Tstd3 (Sulfurtransferase), Mesocricetus auratus

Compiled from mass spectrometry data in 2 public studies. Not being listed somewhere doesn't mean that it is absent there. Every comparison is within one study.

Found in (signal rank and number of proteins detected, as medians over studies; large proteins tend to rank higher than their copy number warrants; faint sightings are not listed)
inferior colliculus; rank 2200 of 5000 (1 study)
BHK-21 cells; rank 4800 of 7000 (1 study)

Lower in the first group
4 °C cold exposure vs 37 °C [hamster BHK-21 fibroblast cells]: 1.4x (n=4)